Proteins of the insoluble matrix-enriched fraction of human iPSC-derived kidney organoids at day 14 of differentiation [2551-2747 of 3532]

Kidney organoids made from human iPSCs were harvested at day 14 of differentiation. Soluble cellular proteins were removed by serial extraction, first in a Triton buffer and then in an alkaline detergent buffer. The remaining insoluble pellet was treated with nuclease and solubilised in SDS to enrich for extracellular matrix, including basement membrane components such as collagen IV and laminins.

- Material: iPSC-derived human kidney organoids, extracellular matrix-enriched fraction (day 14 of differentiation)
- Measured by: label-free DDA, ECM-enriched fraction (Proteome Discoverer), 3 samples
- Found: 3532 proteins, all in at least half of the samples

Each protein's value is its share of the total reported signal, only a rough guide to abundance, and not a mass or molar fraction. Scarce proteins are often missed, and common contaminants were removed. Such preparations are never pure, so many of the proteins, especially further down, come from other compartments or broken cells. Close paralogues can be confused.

| gene | protein name | share (ppm) | seen in | known location |
| --- | --- | --- | --- | --- |
| PCGF2 | Polycomb group RING finger protein 2 | 10 | 3/3 |  |
| TMED1 | Transmembrane emp24 domain-containing protein 1 | 10 | 3/3 | cell membrane and endoplasmic reticulum |
| RHOB | Rho-related GTP-binding protein RhoB | 10 | 3/3 | late endosome membrane and cell membrane |
| CHLSN | Protein cholesin | 10 | 3/3 | secreted |
| RAB34 | cDNA FLJ61141, highly similar to Ras-related protein Rab-34 | 10 | 3/3 |  |
| LGALS3BP | Galectin-3-binding protein | 10 | 2/3 | secreted and extracellular space |
| CLPTM1 | Putative lipid scramblase CLPTM1 | 10 | 3/3 | membrane |
| MOB1B | MOB kinase activator 1B | 10 | 3/3 | cytoplasm and nucleus |
| NBAS | neuroblastoma-amplified sequence | 9.9 | 3/3 |  |
| ADAMTS7 | A disintegrin and metalloproteinase with thrombospondin motifs 7 | 9.9 | 3/3 | secreted and extracellular space |
| PDXDC1 | Pyridoxal-dependent decarboxylase domain-containing protein 1 | 9.9 | 3/3 |  |
| HLA-C | HLA class I histocompatibility antigen, C alpha chain | 9.9 | 3/3 | cell membrane and endoplasmic reticulum |
| MLLT4 | Afadin | 9.9 | 3/3 |  |
| PTPN13 | Tyrosine-protein phosphatase non-receptor type 13 | 9.9 | 3/3 | cytoplasm and cytoskeleton |
| EHHADH | EHHADH protein | 9.9 | 3/3 |  |
| POLR2L | DNA-directed RNA polymerases I, II, and III subunit RPABC5 | 9.9 | 3/3 | nucleus and nucleolus |
| STRN4 | Striatin-4 | 9.8 | 3/3 | cytoplasm |
| BMP4 | Bone morphogenetic protein 4 | 9.8 | 2/3 |  |
| YKT6 | Synaptobrevin homolog YKT6 | 9.8 | 3/3 | cytoplasm and cytosol |
| HIGD1A | HIG1 domain family member 1A, mitochondrial | 9.8 | 3/3 | mitochondrion |
| CSTF2 | Cleavage stimulation factor subunit 2 | 9.8 | 3/3 | nucleus |
| LOXL2 | Lysyl oxidase-like 2 protein isoform b | 9.8 | 3/3 |  |
| LYAR |  | 9.8 | 3/3 |  |
| NUP188 | Nucleoporin NUP188 | 9.8 | 3/3 | nucleus and nuclear pore complex |
| TUBGCP2 | Gamma-tubulin complex component 2 | 9.8 | 3/3 | cytoplasm and cytoskeleton |
| PLPP3 | Phospholipid phosphatase 3 | 9.8 | 3/3 | cell membrane and basolateral cell membrane |
| MSMO1 | Methylsterol monooxygenase 1 | 9.8 | 2/3 | endoplasmic reticulum |
| KIF2C | Kinesin-like protein | 9.8 | 3/3 |  |
| STXBP2 | cDNA FLJ53447, highly similar to Syntaxin-binding protein 2 | 9.8 | 3/3 |  |
| ADSS2 | Adenylosuccinate synthetase isozyme 2 | 9.8 | 3/3 | cytoplasm and mitochondrion |
| TSPYL5 | Testis-specific Y-encoded-like protein 5 | 9.7 | 3/3 |  |
| MRPS21 | Small ribosomal subunit protein bS21m | 9.7 | 3/3 | mitochondrion |
| MRPL27 | 39S ribosomal protein L27, mitochondrial | 9.7 | 3/3 |  |
| ZC3HC1 | Zinc finger C3HC-type protein 1 | 9.7 | 3/3 | nucleus |
| GUSB | beta-glucuronidase | 9.7 | 3/3 |  |
| NARS2 | Asparaginyl-tRNA synthetase | 9.6 | 3/3 | mitochondrion |
| DHX57 | Putative ATP-dependent RNA helicase DHX57 | 9.6 | 3/3 |  |
| HPF1 | Histone PARylation factor 1 | 9.6 | 3/3 | chromosome and nucleus |
| TM9SF1 | Transmembrane 9 superfamily member | 9.6 | 3/3 |  |
| MRI1 | Methylthioribose-1-phosphate isomerase | 9.6 | 3/3 | nucleus and cytoplasm |
| EXOSC1 | Exosome complex component csl4 | 9.5 | 3/3 |  |
| GAPVD1 | GTPase-activating protein and VPS9 domain-containing protein 1 | 9.5 | 3/3 | membrane and endosome |
| EBF3 | Transcription factor COE3 | 9.5 | 3/3 | nucleus |
| ARMC1 | Armadillo repeat-containing protein 1 | 9.5 | 3/3 | cytoplasm and mitochondrion |
| CENPH | Centromere protein H | 9.5 | 3/3 |  |
| HDAC3 | Histone deacetylase 3 | 9.5 | 3/3 | nucleus and chromosome |
| ORC4 | Origin recognition complex subunit 4 | 9.5 | 3/3 | nucleus |
| KBTBD11 | Kelch repeat and BTB domain-containing protein 11 | 9.5 | 2/3 |  |
| NOLC1 | nucleolar and coiled-body phosphoprotein 1 | 9.5 | 3/3 |  |
| KDM2A | Lysine-specific demethylase 2A | 9.5 | 3/3 | nucleus and nucleoplasm |
| SCAMP3 | Secretory carrier-associated membrane protein 3 | 9.4 | 3/3 | membrane |
| RCN2 | Reticulocalbin-2 | 9.4 | 3/3 | endoplasmic reticulum |
| MICAL1 | Protein-methionine sulfoxide oxidase | 9.4 | 3/3 |  |
| MARCKSL1 | MARCKS-related protein | 9.4 | 3/3 | cytoplasm and cytoskeleton |
| PURA | Transcriptional activator protein Pur-alpha | 9.4 | 3/3 | nucleus |
| ZYX | cDNA FLJ61463, highly similar to Zyxin | 9.4 | 3/3 |  |
| ARHGAP35 | Rho GTPase-activating protein 35 | 9.4 | 3/3 | cytoplasm and cytoskeleton |
| KIF20A | Kinesin-like protein KIF20A | 9.4 | 3/3 | Golgi and cytoplasm |
| AGO3 | Protein argonaute-3 | 9.4 | 3/3 | cytoplasm and p-body |
| PPWD1 | Peptidylprolyl isomerase domain and WD repeat-containing protein 1 | 9.4 | 3/3 | nucleus |
| HS2ST1 | cDNA FLJ13198 fis, clone NT2RP3004454, highly similar to Heparan sulfate 2-O-sulfotransferase 1 | 9.4 | 3/3 |  |
| AGL | Glycogen debranching enzyme | 9.4 | 3/3 | cytoplasm |
| PDP1 | cDNA FLJ32517 fis, clone SMINT1000117, highly similar to Pyruvate dehydrogenase (lipoamide)-phosphatase 1 | 9.3 | 3/3 |  |
| SEC16A | Protein transport protein Sec16 | 9.3 | 3/3 |  |
| GLDC | Glycine dehydrogenase (decarboxylating), mitochondrial | 9.3 | 3/3 | mitochondrion |
| ZC3HAV1 | Zinc finger CCCH-type antiviral protein 1 | 9.3 | 3/3 | cytoplasm and nucleus |
| GNB4 | Guanine nucleotide-binding protein subunit beta-4 | 9.3 | 3/3 |  |
| TXNRD2 | thioredoxin reductase 2, mitochondrial | 9.3 | 3/3 |  |
| TRAPPC3 | Trafficking protein particle complex subunit 3 | 9.3 | 3/3 | Golgi and endoplasmic reticulum |
| VPS18 | Vacuolar protein sorting-associated protein 18 homolog | 9.3 | 3/3 | late endosome membrane and lysosome |
| THOC5 | THO complex subunit 5 | 9.2 | 3/3 | nucleus and cytoplasm |
| PACSIN3 | Protein kinase C and casein kinase substrate in neurons protein 3 | 9.2 | 2/3 |  |
| VBP1 | Prefoldin subunit 3 | 9.2 | 3/3 |  |
| FABP1 | Fabp1 protein | 9.2 | 3/3 |  |
| TXNDC12 | Thioredoxin domain-containing protein 12 | 9.2 | 3/3 | endoplasmic reticulum |
| SSR3 | Translocon-associated protein subunit gamma | 9.2 | 3/3 |  |
| POLB | DNA polymerase beta | 9.2 | 3/3 |  |
| THOP1 | Thimet oligopeptidase 1 | 9.2 | 3/3 |  |
| PUS7 | cDNA FLJ46788 fis, clone TRACH3028855, highly similar to Pseudouridylate synthase 7 homolog | 9.1 | 3/3 |  |
| MARK1 | Serine/threonine-protein kinase MARK1 | 9.1 | 3/3 | cell membrane and cytoplasm |
| MTA3 | Metastasis-associated protein MTA3 | 9.1 | 3/3 |  |
| SEC24B | Protein transport protein Sec24B | 9.1 | 3/3 | cytoplasmic vesicle and copii-coated vesicle membrane |
| MCMBP | Mini-chromosome maintenance complex-binding protein | 9.1 | 3/3 | nucleus |
| CCDC6 | CCDC6 protein | 9.1 | 3/3 |  |
| OPA3 | Optic atrophy 3 protein | 9.1 | 3/3 | mitochondrion |
| RUFY1 | RUN and FYVE domain-containing protein 1 | 9.1 | 3/3 | early endosome membrane |
| PARN | Poly(A)-specific ribonuclease PARN | 9.1 | 3/3 | nucleus and cytoplasm |
| ERC1 | ELKS/Rab6-interacting/CAST family member 1 | 9.1 | 3/3 |  |
| BRPF3 | Bromodomain and PHD finger-containing protein 3 | 9 | 3/3 |  |
| TRIM33 | tripartite motif-containing 33, isoform CRA_a | 9 | 3/3 |  |
| PTRH2 | Peptidyl-tRNA hydrolase 2, mitochondrial | 9 | 3/3 |  |
| ABI1 | Abl interactor 1 | 9 | 3/3 | cytoplasm and nucleus |
| VKORC1L1 | Vitamin K epoxide reductase complex subunit 1-like protein 1 | 9 | 3/3 | endoplasmic reticulum |
| ACTR10 | Actin-related protein 10 | 9 | 3/3 |  |
| POLD3 | cDNA, FLJ79269, highly similar to DNA polymerase subunit delta 3 | 9 | 3/3 |  |
| ARFGEF1 | Brefeldin A-inhibited guanine nucleotide-exchange protein 1 | 9 | 3/3 | cytoplasm and perinuclear region |
| TARS2 | Threonine--tRNA ligase, mitochondrial | 9 | 3/3 | mitochondrion |
| NEK7 | Serine/threonine-protein kinase Nek7 | 9 | 3/3 | nucleus and cytoplasm |
| PPIL4 | Peptidyl-prolyl cis-trans isomerase-like 4 | 8.9 | 3/3 | nucleus |
| ARHGEF40 | Rho guanine nucleotide exchange factor 40 | 8.9 | 3/3 | cytoplasm |
| SMYD3 | Histone-lysine N-methyltransferase SMYD3 | 8.9 | 3/3 | cytoplasm and nucleus |
| B3GAT3 | Galactosylgalactosylxylosylprotein 3-beta-glucuronosyltransferase | 8.9 | 3/3 |  |
| SH3GLB1 | Endophilin-B1 | 8.9 | 3/3 | cytoplasm and Golgi |
| NDC1 | Nucleoporin NDC1 | 8.9 | 3/3 | nucleus and nuclear pore complex |
| ARL8A | ADP-ribosylation factor-like protein 8A | 8.9 | 3/3 | late endosome membrane and lysosome |
| THUMPD3 | tRNA (guanine(6)-N(2))-methyltransferase THUMP3 | 8.9 | 3/3 | cytoplasm |
| NKAP | NF-kappa-B-activating protein | 8.8 | 3/3 | nucleus |
| CREB1 | Cyclic AMP-responsive element-binding protein 1 | 8.8 | 3/3 | nucleus |
| NDUFAF2 | NADH dehydrogenase [ubiquinone] 1 alpha subcomplex assembly factor 2 | 8.8 | 3/3 | mitochondrion |
| CCDC71L | Coiled-coil domain-containing protein 71L | 8.8 | 3/3 |  |
| CHMP3 | Charged multivesicular body protein 3 | 8.8 | 3/3 | cytoplasm and cytosol |
| ZW10 | Centromere/kinetochore protein zw10 homolog | 8.8 | 3/3 | cytoplasm and endoplasmic reticulum |
| DPYSL4 | Dihydropyrimidinase-related protein 4 | 8.8 | 3/3 | cytoplasm |
| NOP10 | H/ACA ribonucleoprotein complex subunit 3 | 8.8 | 3/3 | nucleus and nucleolus |
| DBR1 | Lariat debranching enzyme | 8.8 | 3/3 | nucleus |
| PANK4 | pantothenate kinase 4 | 8.8 | 3/3 |  |
| LAMTOR1 | Ragulator complex protein LAMTOR1 | 8.8 | 3/3 | lysosome and late endosome membrane |
| B4GALT1 | cDNA FLJ52205, highly similar to Beta-1,4-galactosyltransferase 1 | 8.8 | 3/3 |  |
| SRI | Sorcin | 8.7 | 3/3 | cytoplasm and sarcoplasmic reticulum membrane |
| AP3S1 | cDNA, FLJ92106, highly similar to Homo sapiens adaptor-related protein complex 3, sigma 1 subunit(AP3S1), mRNA | 8.7 | 3/3 |  |
| CLASP1 | CLIP-associating protein 1 | 8.7 | 3/3 | cytoplasm and cytoskeleton |
| PRRC2A |  | 8.7 | 3/3 |  |
| FHL3 | LIM-only protein FHL3 | 8.7 | 3/3 |  |
| PPP4R3A | Serine/threonine-protein phosphatase 4 regulatory subunit 3A | 8.7 | 3/3 |  |
| POU2F1 | POU domain, class 2, transcription factor 1 | 8.7 | 3/3 | nucleus |
| ELOVL5 | Elongation of very long chain fatty acids protein | 8.7 | 3/3 |  |
| GTF2F1 | General transcription factor IIF subunit 1 | 8.7 | 2/3 | nucleus |
| UXS1 |  | 8.7 | 3/3 |  |
| ARHGAP28 | Rho GTPase-activating protein 28 | 8.7 | 2/3 |  |
| RAB3B | Ras-related protein Rab-3B | 8.6 | 3/3 | cell membrane and Golgi |
| LGALS3 | Galectin | 8.6 | 3/3 |  |
| NEFM | Neurofilament medium polypeptide | 8.6 | 3/3 |  |
| FOXC2 | Forkhead box protein C2 | 8.6 | 3/3 | nucleus |
| ND1 | NADH-ubiquinone oxidoreductase chain 1 | 8.6 | 3/3 |  |
| GPHN | cDNA, FLJ96642, highly similar to Homo sapiens gephyrin (GPHN), mRNA | 8.6 | 2/3 |  |
| ATL3 | Atlastin-3 | 8.6 | 3/3 | endoplasmic reticulum |
| IFT27 | Intraflagellar transport protein 27 homolog | 8.5 | 3/3 | cell projection and cilium |
| UROD | Uroporphyrinogen decarboxylase | 8.5 | 3/3 | cytoplasm and cytosol |
| IDE | Insulin-degrading enzyme | 8.5 | 3/3 | cytoplasm and cytosol |
| C1orf27 | chromosome 1 open reading frame 27, isoform CRA_b | 8.5 | 3/3 |  |
| MPI | mannose-6-phosphate isomerase | 8.5 | 3/3 |  |
| HBS1L | cDNA FLJ59477, highly similar to HBS1-like protein | 8.5 | 3/3 |  |
| RCOR3 | REST corepressor 3 | 8.5 | 3/3 | nucleus |
| OPLAH | 5-oxoprolinase | 8.5 | 3/3 | cytoplasm and cytosol |
| VPS33B | Vacuolar protein sorting-associated protein 33B | 8.5 | 3/3 | late endosome membrane and lysosome |
| RBPJ | cDNA FLJ56276, highly similar to Recombining binding protein suppressor of hairless | 8.4 | 3/3 |  |
| GALNT1 | Polypeptide N-acetylgalactosaminyltransferase 1 | 8.4 | 2/3 | Golgi and secreted |
| UBE2E1 | Ubiquitin-conjugating enzyme E2 E1 | 8.4 | 3/3 |  |
| SDR39U1 | Epimerase family protein SDR39U1 | 8.4 | 3/3 |  |
| GOLGB1 | Golgin subfamily B member 1 | 8.4 | 2/3 | Golgi |
| BDH1 | D-beta-hydroxybutyrate dehydrogenase, mitochondrial | 8.4 | 3/3 | mitochondrion |
| STK3 | Serine/threonine-protein kinase 3 | 8.4 | 3/3 | cytoplasm and nucleus |
| CHD3 | Chromodomain-helicase-DNA-binding protein 3 | 8.4 | 3/3 | nucleus and pml body |
| POGLUT3 | Protein O-glucosyltransferase 3 | 8.3 | 3/3 | endoplasmic reticulum |
| CGGBP1 | CGG triplet repeat-binding protein 1 | 8.3 | 3/3 | nucleus |
| CMC1 | COX assembly mitochondrial protein homolog | 8.3 | 3/3 | mitochondrion |
| ISOC1 | Isochorismatase domain-containing protein 1 | 8.3 | 3/3 |  |
| NUBP1 | Cytosolic Fe-S cluster assembly factor NUBP1 | 8.3 | 3/3 | cytoplasm and nucleus |
| NFXL1 |  | 8.3 | 3/3 |  |
| THOC3 | THO complex subunit 3 | 8.2 | 3/3 | nucleus |
| CWC15 | Spliceosome-associated protein CWC15 homolog | 8.2 | 3/3 | nucleus |
| NUMB | Protein numb homolog | 8.2 | 3/3 | cell membrane and endosome membrane |
| WFIKKN1 | WAP, Kazal, immunoglobulin, Kunitz and NTR domain-containing protein 1 | 8.2 | 2/3 | secreted |
| NUBP2 | Cytosolic Fe-S cluster assembly factor NUBP2 | 8.2 | 3/3 | nucleus and cytoplasm |
| NPC1 | NPC intracellular cholesterol transporter 1 | 8.2 | 3/3 | late endosome membrane and lysosome |
| MARK3 | non-specific serine/threonine protein kinase | 8.2 | 3/3 |  |
| MGST1 | Microsomal glutathione S-transferase 1 | 8.2 | 3/3 | endoplasmic reticulum and mitochondrion |
| NUDT9 | cDNA FLJ14389 fis, clone HEMBA1002876 | 8.2 | 3/3 |  |
| LOC440264 | LINE-1 retrotransposable element ORF1 protein | 8.2 | 3/3 |  |
| TMEM245 | Transmembrane protein 245 | 8.2 | 3/3 | membrane |
| RPS27L | Ribosomal protein eS27-like | 8.2 | 3/3 |  |
| ATXN2L | ataxin-2-like protein | 8.2 | 3/3 |  |
| APP |  | 8.2 | 3/3 |  |
| LDAH | Lipid droplet-associated hydrolase | 8.1 | 3/3 |  |
| RBMX2 | RNA-binding protein | 8.1 | 3/3 |  |
| SLK | STE20-like serine/threonine-protein kinase | 8.1 | 3/3 | cytoplasm |
| PFDN2 | Prefoldin subunit 2 | 8.1 | 3/3 | nucleus and cytoplasm |
| MCU | Calcium uniporter protein, mitochondrial | 8.1 | 3/3 | mitochondrion |
| RBM7 | RNA binding motif protein 7, isoform CRA_c | 8.1 | 3/3 |  |
| RAF1 | RAF proto-oncogene serine/threonine-protein kinase | 8.1 | 3/3 | cytoplasm and cell membrane |
| MVK | mevalonate kinase | 8.1 | 3/3 |  |
| FGF8 | fibroblast growth factor | 8.1 | 2/3 |  |
| PPP6R3 | Serine/threonine-protein phosphatase 6 regulatory subunit 3 | 8.1 | 3/3 |  |
| AGMAT | Guanidino acid hydrolase, mitochondrial | 8.1 | 2/3 | mitochondrion |
| RMDN3 | Regulator of microtubule dynamics protein 3 | 8.1 | 3/3 | mitochondrion and cytoplasm |
| PNO1 | cDNA, FLJ93703, highly similar to Homo sapiens putatative 28 kDa protein (LOC56902), mRNA | 8.1 | 3/3 |  |
| DCUN1D5 | DCN1-like protein | 8 | 3/3 |  |
| TMEM214 |  | 8 | 3/3 |  |
| ITCH | E3 ubiquitin-protein ligase | 8 | 3/3 |  |
| GCFC1 | cDNA FLJ35972 fis, clone TESTI2013264, highly similar to GC-RICH SEQUENCE DNA-BINDING FACTOR HOMOLOG | 8 | 3/3 |  |
| CRAT | Carnitine O-acetyltransferase | 8 | 3/3 | endoplasmic reticulum and peroxisome |
| CDCA7L | cDNA FLJ76447, highly similar to Homo sapiens cell division cycle associated 7-like (CDCA7L), mRNA | 7.9 | 2/3 |  |
| FIS1 | Mitochondrial fission 1 protein | 7.9 | 3/3 | mitochondrion and peroxisome |
| SLC12A7 | Solute carrier family 12 member 7 | 7.9 | 3/3 | cell membrane |
| CHCHD6 | MICOS complex subunit | 7.9 | 3/3 |  |
| MMTAG2 | Multiple myeloma tumor-associated protein 2 | 7.9 | 3/3 |  |
| FUCA1 | Tissue alpha-L-fucosidase | 7.9 | 3/3 | lysosome |